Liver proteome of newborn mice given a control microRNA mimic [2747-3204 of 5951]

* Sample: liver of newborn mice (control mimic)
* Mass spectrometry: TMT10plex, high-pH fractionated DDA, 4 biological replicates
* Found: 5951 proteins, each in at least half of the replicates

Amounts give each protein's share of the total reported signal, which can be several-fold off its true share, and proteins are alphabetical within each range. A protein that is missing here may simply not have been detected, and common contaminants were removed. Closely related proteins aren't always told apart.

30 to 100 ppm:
symbol	protein_name
A2m	Alpha-2-macroglobulin-P
Aars2	Alanine--tRNA ligase, mitochondrial
Aarsd1	Alanyl-tRNA editing protein Aarsd1
Abcg8	ATP-binding cassette sub-family G member 8
Abhd10	Palmitoyl-protein thioesterase ABHD10, mitochondrial
Abraxas2	BRISC complex subunit Abraxas 2
Acp2	Lysosomal acid phosphatase
Acp5	Tartrate-resistant acid phosphatase type 5
Actl6a	Actin-like protein 6A
Adam10	Disintegrin and metalloproteinase domain-containing protein 10
Add2	Beta-adducin
Adprs	ADP-ribosylhydrolase ARH3
Afg3l1	Mitochondrial inner membrane m-AAA protease component AFG3L1
Agfg1	Arf-GAP domain and FG repeat-containing protein 1
Agk	Acylglycerol kinase, mitochondrial
Alg2	Alpha-1,3/1,6-mannosyltransferase ALG2
Alpl	Alkaline phosphatase, tissue-nonspecific isozyme
Amfr	E3 ubiquitin-protein ligase AMFR
Anapc1	Anaphase-promoting complex subunit 1
Ank2	Ankyrin-2
Ankmy2	Ankyrin repeat and MYND domain-containing protein 2
Ano6	Anoctamin-6
Apip	Methylthioribulose-1-phosphate dehydratase
Apom	Apolipoprotein M
Apoo	MICOS complex subunit Mic26
Appl2	DCC-interacting protein 13-beta
Arf6	ADP-ribosylation factor 6
Arfgap1	ADP-ribosylation factor GTPase-activating protein 1
Arl3	ADP-ribosylation factor-like protein 3
Armc10	Armadillo repeat-containing protein 10
Arrb1	Beta-arrestin-1
Atad1	Outer mitochondrial transmembrane helix translocase
Atp1b3	Sodium/potassium-transporting ATPase subunit beta-3
Atp2b4	Plasma membrane calcium-transporting ATPase 4
Atp8a2	Phospholipid-transporting ATPase IB
Atpaf1	ATP synthase mitochondrial F1 complex assembly factor 1
B3gat3	Galactosylgalactosylxylosylprotein 3-beta-glucuronosyltransferase 3
B4galt1	Beta-1,4-galactosyltransferase 1
Bag3	BAG family molecular chaperone regulator 3
Bag5	BAG family molecular chaperone regulator 5
Baiap2	BAR/IMD domain-containing adapter protein 2
Bco1	Beta,beta-carotene 15,15'-dioxygenase
Bnip1	Vesicle transport protein SEC20
Bnip3	BCL2/adenovirus E1B 19 kDa protein-interacting protein 3
Bola2	BolA-like protein 2
Bpnt2	Golgi-resident adenosine 3',5'-bisphosphate 3'-phosphatase
Bptf	Bromodomain PHD finger transcription factor
Brk1	Protein BRICK1
Brox	BRO1 domain-containing protein BROX
C1rl	Complement C1r subcomponent-like protein
Ca14	Carbonic anhydrase 14
Cacybp	Calcyclin-binding protein
Calm1	Calmodulin-1
Camk2d	Calcium/calmodulin-dependent protein kinase type II subunit delta
Carm1	Histone-arginine methyltransferase CARM1
Cbfb	Core-binding factor subunit beta
Ccdc127	Coiled-coil domain-containing protein 127
Ccdc50	Coiled-coil domain-containing protein 50
Cd302	CD302 antigen
Cd38	ADP-ribosyl cyclase/cyclic ADP-ribose hydrolase 1
Cd47	Leukocyte surface antigen CD47
Cdc25b	M-phase inducer phosphatase 2
Cdc73	Parafibromin
Cep170	Centrosomal protein of 170 kDa
Cers6	Ceramide synthase 6
Ces1e	Carboxylesterase 1E
Ces2g	Carboxylic ester hydrolase
Cgnl1	Cingulin-like protein 1
Chchd6	MICOS complex subunit Mic25
Chtop	Chromatin target of PRMT1 protein
Clasp2	CLIP-associating protein 2
Cldn3	Claudin-3
Clip2	CAP-Gly domain-containing linker protein 2
Cmtr1	Cap-specific mRNA (nucleoside-2'-O-)-methyltransferase 1
Cnp	2',3'-cyclic-nucleotide 3'-phosphodiesterase
Cnrip1	CB1 cannabinoid receptor-interacting protein 1
Cog6	Conserved oligomeric Golgi complex subunit 6
Colec12	Collectin-12
Colgalt1	Procollagen galactosyltransferase 1
Copz1	Coatomer subunit zeta-1
Coq6	Ubiquinone biosynthesis monooxygenase COQ6, mitochondrial
Cox15	Heme A synthase COX15
Cox5a	Cytochrome c oxidase subunit 5A, mitochondrial
Cpsf2	Cleavage and polyadenylation specificity factor subunit 2
Crip1	Cysteine-rich protein 1
Cryl1	Lambda-crystallin homolog
Csf1r	Macrophage colony-stimulating factor 1 receptor
Cstf1	Cleavage stimulation factor subunit 1
Cstf2	Cleavage stimulation factor subunit 2
Ctse	Cathepsin E
Cul4b	Cullin-4B
Cyp20a1	Cytochrome P450 20A1
Cyth1	Cytohesin-1
Czib	CXXC motif containing zinc binding protein
Daam1	Disheveled-associated activator of morphogenesis 1
Dad1	Dolichyl-diphosphooligosaccharide--protein glycosyltransferase subunit DAD1
Dag1	Dystroglycan 1
Dcakd	Dephospho-CoA kinase domain-containing protein
Dcn	Decorin
Dctn4	Dynactin subunit 4
Ddx47	Probable ATP-dependent RNA helicase DDX47
Ddx56	Probable ATP-dependent RNA helicase DDX56
Dennd4c	DENN domain-containing protein 4C
Dido1	Death-inducer obliterator 1
Dnttip2	Deoxynucleotidyltransferase terminal-interacting protein 2
Dock10	Dedicator of cytokinesis protein 10
Dsc2	Desmocollin-2
Ears2	Nondiscriminating glutamyl-tRNA synthetase EARS2, mitochondrial
Ebna1bp2	Probable rRNA-processing protein EBP2
Eef1a2	Elongation factor 1-alpha 2
Ei24	Etoposide-induced protein 2.4
Eif1	Eukaryotic translation initiation factor 1
Eif4g3	Eukaryotic translation initiation factor 4 gamma 3
Elac2	Zinc phosphodiesterase ELAC protein 2
Emc10	ER membrane protein complex subunit 10
Enpp1	Ectonucleotide pyrophosphatase/phosphodiesterase family member 1
Epb42	Protein 4.2
Erbin	Erbin
Erc1	ELKS/Rab6-interacting/CAST family member 1
Ergic1	Endoplasmic reticulum-Golgi intermediate compartment protein 1
Erlec1	Endoplasmic reticulum lectin 1
Esrp2	Epithelial splicing regulatory protein 2
Etfrf1	Electron transfer flavoprotein regulatory factor 1
Evi5	Ecotropic viral integration site 5 protein
Evl	Ena/VASP-like protein
Exosc2	Exosome complex component RRP4
Exosc9	Exosome complex component RRP45
F11r	Junctional adhesion molecule A
F12	Coagulation factor XII
Fam107b	Protein FAM107B
Fam114a1	Protein Noxp20
Fam3c	Protein FAM3C
Fam50a	Protein FAM50A
Fam91a1	Protein FAM91A1
Fas	Tumor necrosis factor receptor superfamily member 6
Fbxo22	F-box only protein 22
Fcgr2	Low affinity immunoglobulin gamma Fc region receptor II
Fcn1	Ficolin-1
Fgl1	Fibrinogen-like protein 1
Fip1l1	Pre-mRNA 3'-end-processing factor FIP1
Fmo4	Dimethylaniline monooxygenase [N-oxide-forming] 4
Fmr1	Fragile X messenger ribonucleoprotein 1
Frg1	Protein FRG1
Fto	Alpha-ketoglutarate-dependent dioxygenase FTO
Fxr2	RNA-binding protein FXR2
Galk2	N-acetylgalactosamine kinase
Gamt	Guanidinoacetate N-methyltransferase
Gatm	Glycine amidinotransferase, mitochondrial
Gbp3	Guanylate-binding protein 3
Gga1	ADP-ribosylation factor-binding protein GGA1
Ggct	Gamma-glutamylcyclotransferase
Glb1	Beta-galactosidase
Glrx5	Glutaredoxin-related protein 5, mitochondrial
Gls2	Glutaminase liver isoform, mitochondrial
Gltpd2	Glycolipid transfer protein domain-containing protein 2
Gmfg	Glia maturation factor gamma
Gna13	Guanine nucleotide-binding protein subunit alpha-13
Gnaq	Guanine nucleotide-binding protein G(q) subunit alpha
Gnb2	Guanine nucleotide-binding protein G(I)/G(S)/G(T) subunit beta-2
Gnpat	Dihydroxyacetone phosphate acyltransferase
Gpaa1	GPI-anchor transamidase component GPAA1
Gpam	Glycerol-3-phosphate acyltransferase 1, mitochondrial
Gpat3	Glycerol-3-phosphate acyltransferase 3
Gpc4	Glypican-4
Grb7	Growth factor receptor-bound protein 7
Gstm3	Glutathione S-transferase Mu 3
Gstm5	Glutathione S-transferase Mu 5
Gtf2e2	General transcription factor IIE subunit 2
Gucy1a1	Guanylate cyclase soluble subunit alpha-1
Guk1	Guanylate kinase
Gzmb	Granzyme B(G,H)
H3-5	Histone H3.3C
Hars2	Histidine--tRNA ligase, mitochondrial
Hbb-y	Hemoglobin subunit epsilon-Y2
Hccs	Holocytochrome c-type synthase
Hdac2	Histone deacetylase 2
Hdgfl2	Hepatoma-derived growth factor-related protein 2
Hdhd2	Haloacid dehalogenase-like hydrolase domain-containing protein 2
Hebp1	Heme-binding protein 1
Hgfac	Hepatocyte growth factor activator serine protease
Hnrnph3	Heterogeneous nuclear ribonucleoprotein H3
Hpcal1	Hippocalcin-like protein 1
Hs1bp3	HCLS1-binding protein 3
Hsd17b6	17-beta-hydroxysteroid dehydrogenase type 6
Hspb8	Heat shock protein beta-8
Icam1	Intercellular adhesion molecule 1
Ifit1	Antiviral innate immune response effector IFIT1
Igbp1	Immunoglobulin-binding protein 1
Igfbp4	Insulin-like growth factor-binding protein 4
Igfbp7	Insulin-like growth factor-binding protein 7
Inpp5f	Phosphatidylinositide phosphatase SAC2
Ipo4	Importin-4
Irf3	Interferon regulatory factor 3
Isoc2a	Isochorismatase domain-containing protein 2A
Itga8	Integrin alpha-8
Itga9	Integrin alpha-9
Itpr1	Inositol 1,4,5-trisphosphate-gated calcium channel ITPR1
Kank1	KN motif and ankyrin repeat domains 1
Kif11	Kinesin-like protein KIF11
Kng2	HMW kininogen-II
Kras	GTPase KRas
Lama4	Laminin subunit alpha-4
Larp4b	La-related protein 4B
Lclat1	Lysocardiolipin acyltransferase 1
Lgals1	Galectin-1
Lgals3	Galectin-3
Lig3	DNA ligase 3
Limd2	LIM domain-containing protein 2
Lims2	LIM and senescent cell antigen-like-containing domain protein 2
Lipt1	Lipoyl amidotransferase LIPT1, mitochondrial
Llgl2	LLGL scribble cell polarity complex component 2
Lnpk	Endoplasmic reticulum junction formation protein lunapark
Lpl	Lipoprotein lipase
Macroh2a2	Core histone macro-H2A.2
Magi3	Membrane-associated guanylate kinase, WW and PDZ domain-containing protein 3
Map1s	Microtubule-associated protein 1S
Map4k5	Mitogen-activated protein kinase kinase kinase kinase 5
Map7d1	MAP7 domain-containing protein 1
Mapk9	Mitogen-activated protein kinase 9
Mcee	Methylmalonyl-CoA epimerase, mitochondrial
Mcmbp	Mini-chromosome maintenance complex-binding protein
Mcu	Calcium uniporter protein, mitochondrial
Me1	NADP-dependent malic enzyme
Mecp2	Methyl-CpG-binding protein 2
Mgat1	Alpha-1,3-mannosyl-glycoprotein 2-beta-N-acetylglucosaminyltransferase
Minpp1	Multiple inositol polyphosphate phosphatase 1
Mkln1	Muskelin
Mmaa	Methylmalonic aciduria type A homolog, mitochondrial
Mob2	MOB kinase activator 2
Mon2	Protein MON2 homolog
Morf4l1	Mortality factor 4-like protein 1
Mphosph10	U3 small nucleolar ribonucleoprotein protein MPP10
Mrpl16	Large ribosomal subunit protein uL16m
Mrpl17	Large ribosomal subunit protein bL17m
Mrpl19	Large ribosomal subunit protein bL19m
Mrpl22	Large ribosomal subunit protein uL22m
Mrpl38	Large ribosomal subunit protein mL38
Mrpl47	Large ribosomal subunit protein uL29m
Mrps18a	Large ribosomal subunit protein mL66
Mrps18b	Small ribosomal subunit protein mS40
Mrps23	Small ribosomal subunit protein mS23
Mrps26	Small ribosomal subunit protein mS26
Mrps34	Small ribosomal subunit protein mS34
Mrrf	Ribosome-recycling factor, mitochondrial
Mrto4	mRNA turnover protein 4 homolog
Mthfd2	Bifunctional methylenetetrahydrofolate dehydrogenase/cyclohydrolase, mitochondrial
Mtif2	Translation initiation factor IF-2, mitochondrial
Myh2	Myosin-2
Myo1d	Unconventional myosin-Id
Myo9b	Unconventional myosin-IXb
Nae1	NEDD8-activating enzyme E1 regulatory subunit
Nars2	Asparaginyl-tRNA synthetase
Ncam1	Neural cell adhesion molecule 1
Ncoa5	Nuclear receptor coactivator 5
Ndrg1	Protein NDRG1
Ndufa5	NADH dehydrogenase [ubiquinone] 1 alpha subcomplex subunit 5
Ndufaf7	Protein arginine methyltransferase NDUFAF7, mitochondrial
Ndufb7	NADH dehydrogenase [ubiquinone] 1 beta subcomplex subunit 7
Ndufb8	NADH dehydrogenase [ubiquinone] 1 beta subcomplex subunit 8, mitochondrial
Necap2	Adaptin ear-binding coat-associated protein 2
Nek7	Serine/threonine-protein kinase Nek7
Nes	Nestin
Neu1	Sialidase-1
Nfia	Nuclear factor 1 A-type
Ngly1	Peptide-N(4)-(N-acetyl-beta-glucosaminyl)asparagine amidase
Niban2	Protein Niban 2
Nif3l1	NIF3-like protein 1
Nop16	Nucleolar protein 16
Npc2	NPC intracellular cholesterol transporter 2
Nqo2	Ribosyldihydronicotinamide dehydrogenase [quinone]
Nt5dc1	5'-nucleotidase domain-containing protein 1
Nt5dc2	5'-nucleotidase domain-containing 2
Nt5e	5'-nucleotidase
Nthl1	Endonuclease III-like protein 1
Nubp2	Cytosolic Fe-S cluster assembly factor NUBP2
Nubpl	Iron-sulfur cluster transfer protein NUBPL
Nudt5	ADP-sugar pyrophosphatase
Nup160	Nuclear pore complex protein Nup160
Nvl	Nuclear valosin-containing protein-like
Ogt	UDP-N-acetylglucosamine--peptide N-acetylglucosaminyltransferase 110 kDa subunit
Osgep	tRNA N6-adenosine threonylcarbamoyltransferase
Oxsr1	Serine/threonine-protein kinase OSR1
Pak1ip1	p21-activated protein kinase-interacting protein 1
Palmd	Palmdelphin
Parp14	Protein mono-ADP-ribosyltransferase PARP14
Pcbp2	Poly(rC)-binding protein 2
Pdcd10	Programmed cell death protein 10
Pdcd11	Protein RRP5 homolog
Pdcd4	Programmed cell death protein 4
Pdk1	[Pyruvate dehydrogenase (acetyl-transferring)] kinase isozyme 1, mitochondrial
Pdlim1	PDZ and LIM domain protein 1
Pgap1	GPI inositol-deacylase
Pggt1b	Geranylgeranyl transferase type-1 subunit beta
Pi4ka	Phosphatidylinositol 4-kinase alpha
Pigk	GPI-anchor transamidase
Pigt	GPI-anchor transamidase component PIGT
Pip4k2b	Phosphatidylinositol 5-phosphate 4-kinase type-2 beta
Plbd1	Phospholipase B-like 1
Plcg1	1-phosphatidylinositol 4,5-bisphosphate phosphodiesterase gamma-1
Plek	Pleckstrin
Plekha7	Pleckstrin homology domain-containing family A member 7
Plpbp	Pyridoxal phosphate homeostasis protein
Poglut1	Protein O-glucosyltransferase 1
Poglut3	Protein O-glucosyltransferase 3
Pold3	DNA polymerase delta subunit 3
Pom121	Nuclear envelope pore membrane protein POM 121
Pon3	Serum paraoxonase/lactonase 3
Ppcs	Phosphopantothenate--cysteine ligase
Ppig	Peptidyl-prolyl cis-trans isomerase G
Ppil2	RING-type E3 ubiquitin-protein ligase PPIL2
Ppp1r10	Serine/threonine-protein phosphatase 1 regulatory subunit 10
Ppp2r5a	Serine/threonine-protein phosphatase 2A 56 kDa regulatory subunit alpha isoform
Ppp2r5d	Serine/threonine-protein phosphatase 2A 56 kDa regulatory subunit
Ppp6r1	Serine/threonine-protein phosphatase 6 regulatory subunit 1
Prelp	Prolargin
Prkacb	cAMP-dependent protein kinase catalytic subunit beta
Prkag1	5'-AMP-activated protein kinase subunit gamma-1
Prkcd	Protein kinase C delta type
Psmb10	Proteasome subunit beta type-10
Psmb4	Proteasome subunit beta type-4
Psmg1	Proteasome assembly chaperone 1
Psph	Phosphoserine phosphatase
Ptgr1	Prostaglandin reductase 1
Ptp4a1	Protein tyrosine phosphatase type IVA 1
Ptpn2	Tyrosine-protein phosphatase non-receptor type 2
Ptpn23	Tyrosine-protein phosphatase non-receptor type 23
Pum3	Pumilio homolog 3
Rab12	Ras-related protein Rab-12
Rab43	Ras-related protein Rab-43
Rabl3	Rab-like protein 3
Rabl6	Rab-like protein 6
Ranbp10	Ran-binding protein 10
Ranbp3	Ran-binding protein 3
Rap1a	Ras-related protein Rap-1A
Rap1gds1	Rap1 GTPase-GDP dissociation stimulator 1
Rap2c	Ras-related protein Rap-2c
Rbbp5	Retinoblastoma-binding protein 5
Rbm15	RNA-binding protein 15
Rbm28	RNA-binding protein 28
Rbpms	RNA-binding protein with multiple splicing
Rdh5	Retinol dehydrogenase 5
Reep3	Receptor expression-enhancing protein 3
Reep6	Receptor expression-enhancing protein 6
Renbp	N-acylglucosamine 2-epimerase
Rheb	GTP-binding protein Rheb
Rhot2	Mitochondrial Rho GTPase 2
Rnaseh2b	Ribonuclease H2 subunit B
Rpap3	RNA polymerase II-associated protein 3
Rsf1	Remodeling and spacing factor 1
RtcA	RNA 3'-terminal phosphate cyclase
Rtn4	Reticulon-4
Rtn4ip1	NAD(P)H oxidoreductase RTN4IP1, mitochondrial
S100a10	Protein S100-A10
S100a6	Protein S100-A6
Sars2	Serine--tRNA ligase, mitochondrial
Sat2	Thialysine N-epsilon-acetyltransferase
Scaf11	SR-related CTD-associated factor 11
Scamp2	Secretory carrier-associated membrane protein 2
Scpep1	Retinoid-inducible serine carboxypeptidase
Scrn3	Secernin-3
Sdf2	Stromal cell-derived factor 2
Seh1l	Nucleoporin SEH1
Selenoo	Protein adenylyltransferase SelO, mitochondrial
Septin10	Septin-10
Serpina1b	Alpha-1-antitrypsin 1-2
Setd3	Actin-histidine N-methyltransferase
Sf3a2	Splicing factor 3A subunit 2
Sgta	Small glutamine-rich tetratricopeptide repeat-containing protein alpha
Sh3glb2	Endophilin-B2
Shtn1	Shootin-1
Siae	Sialate O-acetylesterase
Sigirr	Single Ig IL-1-related receptor
Sigmar1	Sigma non-opioid intracellular receptor 1
Sirt5	NAD-dependent protein deacylase sirtuin-5, mitochondrial
Slc25a21	Mitochondrial 2-oxodicarboxylate carrier
Slc25a25	Mitochondrial adenyl nucleotide antiporter SLC25A25
Slc38a3	Sodium-coupled neutral amino acid transporter 3
Slc39a7	Zinc transporter SLC39A7
Slc4a1ap	Solute carrier family 4 (anion exchanger), member 1, adaptor protein
Smap2	Stromal membrane-associated protein 2
Smoc1	SPARC-related modular calcium-binding protein 1
Smpd4	Sphingomyelin phosphodiesterase 4
Snap23	Synaptosomal-associated protein 23
Snrpd1	Small nuclear ribonucleoprotein Sm D1
Snx27	Sorting nexin-27
Snx4	Sorting nexin-4
Snx7	Sorting nexin-7
Snx8	Sorting nexin-8
Spats2	Spermatogenesis-associated serine-rich protein 2
Sqstm1	Sequestosome-1
Sra1	Steroid receptor RNA activator 1
Srbd1	S1 RNA-binding domain-containing protein 1
Srebf1	Sterol regulatory element-binding protein 1
Srrm1	Serine/arginine repetitive matrix protein 1
Srsf11	Serine and arginine-rich-splicing factor 11
Ssbp1	Single-stranded DNA-binding protein, mitochondrial
St3gal5	Lactosylceramide alpha-2,3-sialyltransferase
Stim1	Stromal interaction molecule 1
Stx18	Syntaxin-18
Stx4	Syntaxin-4
Sult1c2	Sulfotransferase 1C2
Sycn	Syncollin
Synj1	Synaptojanin-1
Tbc1d2b	TBC1 domain family member 2B
Tbrg4	FAST kinase domain-containing protein 4
Tefm	Transcription elongation factor, mitochondrial
Tex264	Testis-expressed protein 264 homolog
Tfb1m	Dimethyladenosine transferase 1, mitochondrial
Tfe3	Transcription factor E3
Tgoln1	Trans-Golgi network integral membrane protein 1
Tial1	Nucleolysin TIAR
Tk1	Thymidine kinase, cytosolic
Tlcd4	TLC domain-containing protein 4
Tmed5	Transmembrane emp24 domain-containing protein 5
Tmem135	Transmembrane protein 135
Tmem160	Transmembrane protein 160
Tmx4	Thioredoxin-related transmembrane protein 4
Tomm40	Mitochondrial import receptor subunit TOM40 homolog
Tor1b	Torsin-1B
Tpd52	Tumor protein D52
Tppp3	Tubulin polymerization-promoting protein family member 3
Tpst1	Protein-tyrosine sulfotransferase 1
Trappc11	Trafficking protein particle complex subunit 11
Trmt112	Multifunctional methyltransferase subunit TRM112-like protein
Trmt2a	tRNA (uracil-5-)-methyltransferase homolog A
Tsg101	Tumor susceptibility gene 101 protein
Tssc4	U5 small nuclear ribonucleoprotein TSSC4
Tubgcp2	Gamma-tubulin complex component 2
Tut4	Terminal uridylyltransferase 4
Ube2o	(E3-independent) E2 ubiquitin-conjugating enzyme UBE2O
Ubfd1	Ubiquitin domain-containing protein UBFD1
Ubr2	E3 ubiquitin-protein ligase UBR2
Ufsp2	Ufm1-specific protease 2
Ugt2a3	UDP-glucuronosyltransferase 2A3
Uhrf1bp1	UHRF1 (ICBP90)-binding protein 1
Urad	2-oxo-4-hydroxy-4-carboxy-5-ureidoimidazoline decarboxylase
Usp39	Ubiquitin carboxyl-terminal hydrolase 39
Utp3	Something about silencing protein 10
Utp6	U3 small nucleolar RNA-associated protein 6 homolog
Vamp3	Vesicle-associated membrane protein 3
Vps16	Vacuolar protein sorting-associated protein 16 homolog
Vps25	Vacuolar protein-sorting-associated protein 25
Vps33a	Vacuolar protein sorting-associated protein 33A
Wasl	Actin nucleation-promoting factor WASL
Wbp2	WW domain-binding protein 2
Wdr11	WD repeat-containing protein 11
Wdr3	WD repeat-containing protein 3
Wdr46	WD repeat-containing protein 46
Wwp2	NEDD4-like E3 ubiquitin-protein ligase WWP2
Xirp2	Xin actin-binding repeat-containing protein 2
Xrcc1	DNA repair protein XRCC1
Yars2	Tyrosine--tRNA ligase, mitochondrial
Yes1	Tyrosine-protein kinase Yes
Zmat2	Zinc finger matrin-type protein 2
Znf598	E3 ubiquitin-protein ligase ZNF598
Znf638	Zinc finger protein 638
Zpr1	Zinc finger protein ZPR1
Zw10	Centromere/kinetochore protein zw10 homolog